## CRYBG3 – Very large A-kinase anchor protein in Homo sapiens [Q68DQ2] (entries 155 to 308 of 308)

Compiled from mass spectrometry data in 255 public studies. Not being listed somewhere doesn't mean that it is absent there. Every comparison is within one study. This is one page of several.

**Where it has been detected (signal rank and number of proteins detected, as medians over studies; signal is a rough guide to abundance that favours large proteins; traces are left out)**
- MEL202 R625G-DEG cells | rank 5100 of 7900 (1 study)
- Mast97 cells | rank 5400 of 8700 (1 study)
- MFM223 and MDA-MB-231 cells | rank 4800 of 6900 (1 study)
- lymphoma cell lines | rank 5500 of 9100 (1 study)
- LS1034 cells | rank 5200 of 7900 (1 study)
- valve interstitial cells | rank 5100 of 7600 (1 study)
- foreskin fibroblasts | rank 5000 of 7200 (1 study)
- medulloblastoma tumor | rank 5400 of 8300 (1 study)
- PSN1 cells | rank 5600 of 8900 (1 study)
- induced pluripotent stem cells | rank 5200 of 7600 (2 studies, 5000 to 5500)
- LNCaP cells | rank 5700 of 8800 (1 study)
- MAST109 cells | rank 5700 of 8700 (1 study)
- Flp-In 293 cells | rank 5300 of 7700 (1 study)
- cardiac endothelial cells | rank 5700 of 8400 (1 study)
- NCI-H2030 cells | rank 5500 of 7900 (1 study)
- Flp-In T-REx 293 cells | rank 5700 of 8300 (1 study)
- liver endothelial cells | rank 5800 of 8400 (1 study)
- blood outgrowth endothelial cells | rank 5800 of 8300 (1 study)
- lung endothelial cells | rank 5800 of 8500 (1 study)
- aortic endothelial cells | rank 5900 of 8600 (1 study)
- colorectal tumor | rank 6400 of 10000 (1 study)
- kidney endothelial cells | rank 5900 of 8500 (1 study)
- brain endothelial cells | rank 6000 of 8500 (1 study)
- prostate cancer cells | rank 6700 of 9600 (1 study)

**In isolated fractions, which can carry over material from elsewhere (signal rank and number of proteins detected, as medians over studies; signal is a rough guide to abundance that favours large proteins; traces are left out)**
- fibroblasts, cytosol | rank 710 of 6100 (1 study)
- fibroblasts, cytosol (Homo sapiens with Murine respirovirus) | rank 790 of 5900 (1 study)
- LNCaP cells, extracellular vesicles | rank 1000 of 3800 (1 study)

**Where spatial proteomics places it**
- cytosol | U2OS cells, NCI-H2009 cells, HEK293 cells, SGBS adipocytes, CFBE41o- cells
- cytosol, including cytoskeleton | HCC827 cells, NCI-H322 cells

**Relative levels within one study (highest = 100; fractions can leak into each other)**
- esophagus cancer cell lines 100, urinary tract cancer cells 91, pleura cancer cell lines 88, stomach cancer cell lines 85, down to bone cancer cell lines 40
- HCC70 cells 100, HCC1954 cells 47, HCC1187 cells 44, BT-549 cells 43, down to LCC2 cells 22
- BT-20 cells 100, SUM149PT cells 78, HCC1143 cells 64, T47D cells 57, down to MCF7 cells 29
- RKO cells 100, HT-29 cells 72, induced pluripotent stem cells 40
- KOPN-8 cells cell surface 100
- KOPN-8 cells 100, SUP-B15 cells 31, KARPAS-45 cells 30, SEM cells 29, down to COG-LL-394h cells 5
- CAL-33 cells 100, Jurkat cells 35, SK-N-AS cells 26, HEK293T cells 24
- U2OS cells 100, RPE1 cells 99, HEK293T cells 81, HCT116 cells 55
- A431 cells 100, BLM cells 84, NCI-H1975 cells 80, LPS141 cells 59, down to Jurkat cells 25
- PANC-1 cells 100, Panc 10.05 cells 53, HPAC cells 17, MIA PaCa-2 cells 16, down to SW1990 cells 8

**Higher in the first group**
- EBV infection (7 days) vs uninfected [primary B cells isolated from human peripheral blood and cultured]: 1.6× (n=3)
- EBV infection (14 days) vs uninfected [primary B cells isolated from human peripheral blood and cultured]: 2× (n=3)
- EBV infection (28 days) vs uninfected [primary B cells isolated from human peripheral blood and cultured]: 2.3× (n=3)
- chronic heat stress 39 °C for 1 day vs 37 °C, wild type [human HEK293T cells]: 1.6× (n=3)
- day 1 vs day 0 of neuronal differentiation [H9 human embryonic stem cells differentiating into induced neurons by NGN2 induction]: 1.4× (n=2)
- day 2 vs day 0 of neuronal differentiation [H9 human embryonic stem cells differentiating into induced neurons by NGN2 induction]: 2.2× (n=2)
- day 4 vs day 0 of neuronal differentiation [H9 human embryonic stem cells differentiating into induced neurons by NGN2 induction]: 2.7× (n=2)
- day 6 vs day 0 of neuronal differentiation [H9 human embryonic stem cells differentiating into induced neurons by NGN2 induction]: 3.4× (n=2); this study has 3 more such comparisons
- ATG12 knockout vs wild type [human H9 embryonic stem cell-derived induced neurons at day 20 of differentiation]: 1.3× (n=4)
- iPSC-derived endothelial cells (day 21) vs undifferentiated iPSCs [human iPSC-derived endothelial cells vs human induced pluripotent stem cells]: quantified only in iEC (n=3)
- day 3 of neuronal differentiation vs undifferentiated iPSCs [human KOLF2.1J iPSCs differentiated into neurons in culture]: 13× (n=5)
- day 7 of neuronal differentiation vs undifferentiated iPSCs [human KOLF2.1J iPSCs differentiated into neurons in culture]: 5.7× (n=5)
- day 5 vs day 0 of doxycycline-induced NGN3 differentiation [human NGN3-inducible iPSC-derived neurons (NGN3m line) differentiated in culture]: quantified only in Day 5 (n=3)
- day 5 vs day 3 of doxycycline-induced NGN3 differentiation [human NGN3-inducible iPSC-derived neurons (NGN3m line) differentiated in culture]: 1.8× (n=3)
- PUM2 siRNA vs non-targeting siRNA [human KGN granulosa tumor cells]: 2.3× (n=3)
- DOT1L inhibitor plus EZH2 inhibitor vs DMSO [human OCI-Ly18 diffuse large B cell lymphoma cells]: 1.7× (n=4)
- PC3 prostate cancer cells vs benign RWPE-1 cells, both in MEM [human PC3 prostate cancer cells vs human RWPE-1 benign prostate epithelial cells]: 1.7× (n=3)
- 500 nM decitabine vs untreated [human SKOV3-IP1 ovarian cancer cells]: 1.8× (n=3)

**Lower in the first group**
- omipalisib vs DMSO [CT5-3hTERT cancer-associated fibroblast spheroids]: 1.5× (n=3)
- NDUFB10 knockout vs wild type [human HEK293T cells]: quantified only in wild type (n=3)
- DMAG-17 (3 days) vs untreated [proliferative early-passage human IMR90 lung fibroblasts]: 1.8× (n=3)
- iPSC 201B7 vs parental dermal fibroblasts [human induced pluripotent stem cells 201B7 vs human dermal fibroblasts HDF1388 in culture]: 4.6× (n=3)
- day 60 vs day 5 of maturation, wild type [human iPSC-derived cardiomyocytes]: 3.3× (n=3)
- chronic BRAF-inhibitor resistant vs parental, both DMSO-treated [human K029A melanoma cells]: 1.5× (n=3)
- dexamethasone plus spironolactone 10 µM vs solvent control [human MM1.S multiple myeloma cells]: 1.6× (n=4)
- rosiglitazone vs DMSO (8 days) [in vitro differentiated human SGBS adipocytes]: 1.5× (n=3)
- 10 µM TBBPA vs DMSO (8 days) [in vitro differentiated human SGBS adipocytes]: 1.8× (n=4)
- 10 µM TBBPS vs DMSO (8 days) [in vitro differentiated human SGBS adipocytes]: 1.5× (n=4)
- VZV infection (22 h) vs uninfected [human SK-N-BE2 neuroblastoma cells]: 1.5× (n=4)
- acidic pH 6.4 vs pH 7.4, both in hypoxia [human SW1222 colorectal cancer cells]: 1.9× (n=3)
- MVA infection (12 h) vs mock-infected (12 h) [PMA-differentiated human THP-1 macrophages]: 1.3× (n=2)
- reconditioning with whole blood vs decellularized [tissue-engineered human veins]: 1.5× (n=15)

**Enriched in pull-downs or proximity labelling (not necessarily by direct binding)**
- 3xFLAG-AMBRA1 pull-down vs 3xFLAG alone, both with pevonedistat [anti-FLAG pull-downs from human CHLA-06 atypical teratoid rhabdoid tumor cells]: 2× (n=5)
- EIF4A2-BirA-FLAG BioID vs EGFP-BirA-FLAG BioID [human cells expressing BirA-FLAG fusion proteins, biotin-labelled proteins]: 3.9× (n=2)
- nsp1-BioID2 pull-down vs BioID2-HA control pull-down [streptavidin pull-downs of biotinylated proteins from human HEK293 cells expressing BioID2 fusions]: quantified only in nsp1-BioID2 (n=2)
- RNPS1 C-terminal deletion-TurboID vs NLS-TurboID control [streptavidin pull-downs of biotinylated proteins from human HEK293 Flp-In T-REx cells expressing FLAG-TurboID constructs]: quantified only in RNPS1 DelC (n=4)
- RNPS1 RRM-TurboID vs NLS-TurboID control [streptavidin pull-downs of biotinylated proteins from human HEK293 Flp-In T-REx cells expressing FLAG-TurboID constructs]: quantified only in RNPS1 RRM (n=4)
- wild-type TTP-APEX2 pull-down vs GFP-APEX2 pull-down [streptavidin pull-downs of APEX2-labelled proteins from human HEK293 cells expressing APEX2-fused constructs]: 3.7× (n=3)
- BirA*-LSD1 pull-down vs BirA*-NLS [streptavidin pull-downs from human HEK293T cells transiently expressing BirA* fusion proteins]: quantified only in LSD1 bait (n=3)
- HDAC1-BirA* pull-down vs BirA*-NLS [streptavidin pull-downs from human HEK293T cells transiently expressing BirA* fusion proteins]: quantified only in HDAC1 bait (n=3)
- BirA*-PHF21A pull-down vs BirA*-NLS [streptavidin pull-downs from human HEK293T cells transiently expressing BirA* fusion proteins]: quantified only in PHF21A bait (n=3)
- miniTurbo-CSNK1G1 (30 min biotin) vs miniTurbo-V5 alone (60 min biotin) [streptavidin pull-downs from human HEK293T cells]: quantified only in CK1γ1 bait (n=3)
- wild-type TTP-APEX2 pull-down vs GFP-APEX2 control [streptavidin pull-downs of APEX2-labelled proteins from doxycycline-induced human HEK293T cells expressing APEX2 fusion constructs]: 3.6× (n=3)
- TTP zinc-finger mutant-APEX2 pull-down vs GFP-APEX2 control [streptavidin pull-downs of APEX2-labelled proteins from doxycycline-induced human HEK293T cells expressing APEX2 fusion constructs]: 3.3× (n=3)
- NUDT5 Y74F-3xFlag pull-down vs untagged control pull-down [anti-FLAG pull-downs from human HEK293T cells]: 2× (n=3, technical repeats)
- GFP-WDR34 full-length pull-down vs GFP alone [anti-GFP pull-downs from human hTERT-RPE1 WDR34-knockout cells stably expressing GFP-tagged proteins]: 2.1× (n=2)
- MX2-TurboID fusion vs TurboID released from MX2 (T2A control), no interferon [streptavidin pull-downs of biotinylated proteins from human U87-MG cells expressing doxycycline-induced MX2 constructs with TurboID]: 2.2× (n=4)
- MX2-TurboID fusion vs TurboID released from MX2 (T2A control), both infected with HSV-1 [streptavidin pull-downs of biotinylated proteins from human U87-MG cells expressing doxycycline-induced MX2 constructs with TurboID]: 2.8× (n=4)

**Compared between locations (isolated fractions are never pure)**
- nucleus vs cytosol, resting cells [Homo sapiens CD4+ T cells]: 1.7× lower (n=3)
- membrane/organelle fraction vs cytosol, resting cells [Homo sapiens CD4+ T cells]: 1.4× lower (n=3)
- foreskin fibroblasts vs HS980 embryonic stem cells [Homo sapiens]: 1.6× higher (n=3)
- HT-29 cells vs iPSCs [Homo sapiens]: 1.8× higher (n=3)
- CD44-negative GLAST-negative oligodendrocyte-like cells vs CD44-positive GLAST-positive astrocyte-like cells [sorted cells of the IDH1-mutant astrocytoma-derived line LGG275 after growth factor withdrawal]: 1.9× lower (n=3)
- RKO cells vs iPSCs [Homo sapiens]: 2.5× higher (n=3)

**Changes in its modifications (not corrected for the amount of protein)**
- S1007 phosphorylation (Q68DQ2): 10% serum (10 min) vs untreated [human cardiac myocytes (HCM) in culture]: 7.4× higher (n=4)
- S1007 phosphorylation (Q68DQ2): 10% serum (10 min) vs untreated [human DLD-1 cells]: 3.5× higher (n=4)
- S1023 phosphorylation (Q68DQ2): DYRK1A(WT)-SFB overexpression vs parental [human RPE-1 retinal pigment epithelial cells]: 1.7× higher (n=4)
- S1280 phosphorylation (Q68DQ2): 30 min anti-IgM stimulation vs unstimulated, both with DMSO solvent [human BL-2 Burkitt lymphoma cells]: 2.1× higher (n=2)
- S1280 phosphorylation (Q68DQ2): 10% serum (10 min) vs untreated [human DLD-1 cells]: 1.5× lower (n=4)
- S1280 phosphorylation (Q68DQ2): MRTX1257 (24 h) vs DMSO [human NCI-H358 lung cancer cells]: 1.6× lower (n=4)
- S1280 phosphorylation (Q68DQ2): DYRK1B-SFB overexpression (doxycycline, 36 h) vs DYRK1B control line [human RPE1 epithelial cells]: 1.5× lower (n=2)
- S135 phosphorylation (Q68DQ2): USP7 inhibitor (2 h) vs untreated [human retinal pigment epithelial cells]: 1.5× higher (n=3)
- S135 phosphorylation (Q68DQ2): USP7 inhibitor (4 h) vs untreated [human retinal pigment epithelial cells]: 1.5× higher (n=2)
- S135 phosphorylation (Q68DQ2): okadaic acid vs untreated [human retinal pigment epithelial cells]: 2.7× higher (n=3)
- S177 phosphorylation (Q68DQ2): 10% serum (10 min) vs untreated [human DLD-1 cells]: 3.1× higher (n=4)
- S177 phosphorylation (Q68DQ2): 10% serum (10 min) vs untreated [human HaCaT cells]: 4.4× higher (n=4)
- S177 phosphorylation (Q68DQ2): 10% serum (10 min) vs untreated [human ML-1 cells]: 1.7× higher (n=4)
- S177 phosphorylation (Q68DQ2): okadaic acid vs untreated [human retinal pigment epithelial cells]: 2.4× higher (n=3)
- S1934 phosphorylation (Q68DQ2): hypoxia and glucose deprivation vs normoxia and glucose-replete [human 5637 bladder cancer cells]: 2× lower (n=3)
- S1934 phosphorylation (Q68DQ2): USP7 inhibitor (4 h) vs untreated [human retinal pigment epithelial cells]: 1.4× higher (n=2)
- S1934 phosphorylation (Q68DQ2): okadaic acid vs untreated [human retinal pigment epithelial cells]: 1.3× higher (n=3)
- S1934 phosphorylation (Q68DQ2): 2 µM rosiglitazone vs solvent control [differentiated human SGBS adipocytes at day 12]: 2.2× higher (n=4)
- S1966 phosphorylation (Q68DQ2): 10% serum (10 min) vs untreated [human cardiac myocytes (HCM) in culture]: 6.7× lower (n=4)
- S2272 phosphorylation (Q68DQ2): 10% serum (10 min) vs untreated [human HaCaT cells]: 5.2× lower (n=4)
- S2272 phosphorylation (Q68DQ2): 10% serum (10 min) vs untreated [human ML-1 cells]: 4.3× lower (n=4)
- S2272 and/or S2277 phosphorylation (Q68DQ2): USP7 inhibitor (2 h) vs untreated [human retinal pigment epithelial cells]: 2.1× higher (n=3)
- S2272 and/or S2277 phosphorylation (Q68DQ2): USP7 inhibitor (4 h) vs untreated [human retinal pigment epithelial cells]: 2.7× higher (n=2)
- S2277 phosphorylation (Q68DQ2): 10% serum (10 min) vs untreated [human HaCaT cells]: 5.9× lower (n=4)
- S2277 phosphorylation (Q68DQ2): 10% serum (10 min) vs untreated [human ML-1 cells]: 4.3× lower (n=4)
- S340 phosphorylation (Q68DQ2): Prostetin (250 nM, 1 h) vs DMSO, both stimulated with bFGF [human D425 medulloblastoma cells]: 1.4× lower (n=3)
- S340 phosphorylation (Q68DQ2): okadaic acid vs untreated [human retinal pigment epithelial cells]: 1.8× higher (n=3)
- S347 phosphorylation (Q68DQ2): 10% serum (10 min) vs untreated [human DLD-1 cells]: 56× lower (n=4)
- S395 phosphorylation (Q68DQ2): hypoxia and glucose deprivation vs normoxia and glucose-replete [human 5637 bladder cancer cells]: 1.9× lower (n=3)
- S395 phosphorylation (Q68DQ2): 10% serum (10 min) vs untreated [human cardiac myocytes (HCM) in culture]: 2× lower (n=4)
- S395 phosphorylation (Q68DQ2): 10% serum (10 min) vs untreated [human HaCaT cells]: 4.4× lower (n=4)
- S395 phosphorylation (Q68DQ2): 10% serum (10 min) vs untreated [human ML-1 cells]: 1.9× lower (n=4)
- S395 phosphorylation (Q68DQ2): cisplatin for 24 h vs untreated, V5 control cells [human OVCAR5 ovarian cancer cells]: 1.7× lower (n=4)
- S395 phosphorylation (Q68DQ2): cisplatin for 24 h vs untreated, V5-CT45 cells [human OVCAR5 ovarian cancer cells]: 1.8× lower (n=4)
- S395 phosphorylation (Q68DQ2): USP7 inhibitor (2 h) vs untreated [human retinal pigment epithelial cells]: 1.6× lower (n=3)
- S395 phosphorylation (Q68DQ2): USP7 inhibitor (4 h) vs untreated [human retinal pigment epithelial cells]: 1.8× lower (n=2)
- S457 phosphorylation (Q68DQ2): hypoxia and glucose deprivation vs normoxia and glucose-replete [human 5637 bladder cancer cells]: 1.9× lower (n=3)
- S457 phosphorylation (Q68DQ2): 10% serum (10 min) vs untreated [human cardiac myocytes (HCM) in culture]: 2× higher (n=4)
- S457 phosphorylation (Q68DQ2): monkeypox virus infection (24 h) vs mock [human foreskin fibroblast HFF-1 cells]: 2.3× higher (n=5)
- S457 phosphorylation (Q68DQ2): DYRK1A(WT)-SFB overexpression vs parental [human RPE-1 retinal pigment epithelial cells]: 1.3× lower (n=4)
- S457 phosphorylation (Q68DQ2): kinase-dead DYRK1A(K188R)-SFB vs wild-type DYRK1A-SFB overexpression [human RPE-1 retinal pigment epithelial cells]: 1.4× higher (n=4)
- S636 phosphorylation (Q68DQ2): 10% serum (10 min) vs untreated [human BT-474 cells]: 1.7× higher (n=4)
- S636 phosphorylation (Q68DQ2): 10% serum (10 min) vs untreated [human cardiac myocytes (HCM) in culture]: 5.3× higher (n=4)
- S636 phosphorylation (Q68DQ2): 10% serum (10 min) vs untreated [human DLD-1 cells]: 1.8× higher (n=4)
- S636 phosphorylation (Q68DQ2): cisplatin for 24 h vs untreated, V5-CT45 cells [human OVCAR5 ovarian cancer cells]: 2.3× lower (n=4)
- S636 phosphorylation (Q68DQ2): kinase-dead DYRK1A(K188R)-SFB vs wild-type DYRK1A-SFB overexpression [human RPE-1 retinal pigment epithelial cells]: 1.4× higher (n=4)
- S636 phosphorylation (Q68DQ2): trametinib (1 µM, 2 h) vs DMSO [human WM239a melanoma cells stably expressing BRAF V600E]: 2.3× lower (n=4)
- S716 phosphorylation (Q68DQ2): 10% serum (10 min) vs untreated [human cardiac myocytes (HCM) in culture]: 1.8× lower (n=4)
- S802 phosphorylation (Q68DQ2): okadaic acid vs untreated [human retinal pigment epithelial cells]: 4.2× higher (n=3)
- S931 phosphorylation (Q68DQ2): 10% serum (10 min) vs untreated [human BT-474 cells]: 2.6× higher (n=4)
- S931 phosphorylation (Q68DQ2): 10% serum (10 min) vs untreated [human cardiac myocytes (HCM) in culture]: 2.1× higher (n=4)
- S931 phosphorylation (Q68DQ2): 10% serum (10 min) vs untreated [human DLD-1 cells]: 3.3× higher (n=4)
- S931 phosphorylation (Q68DQ2): 10% serum (10 min) vs untreated [human HaCaT cells]: 4.2× higher (n=4)
- S931 phosphorylation (Q68DQ2): 10% serum (10 min) vs untreated [human ML-1 cells]: 1.9× higher (n=4)
- S931 phosphorylation (Q68DQ2): cisplatin for 24 h vs untreated, V5 control cells [human OVCAR5 ovarian cancer cells]: 2.6× lower (n=4)
- S994 phosphorylation (Q68DQ2): 10% serum (10 min) vs untreated [human BT-474 cells]: 2.3× higher (n=4)
- S994 phosphorylation (Q68DQ2): 10% serum (10 min) vs untreated [human cardiac myocytes (HCM) in culture]: 1.7× higher (n=4)
- S994 phosphorylation (Q68DQ2): 10% serum (10 min) vs untreated [human DLD-1 cells]: 2.2× higher (n=4)
- S994 phosphorylation (Q68DQ2): 10% serum (10 min) vs untreated [human MIA PaCa-2 cells]: 3.4× higher (n=4)
- T2902 phosphorylation (Q68DQ2): 10% serum (10 min) vs untreated [human cardiac myocytes (HCM) in culture]: 1.6× lower (n=4)
- T991 phosphorylation (Q68DQ2): 10% serum (10 min) vs untreated [human ML-1 cells]: 2.9× higher (n=4)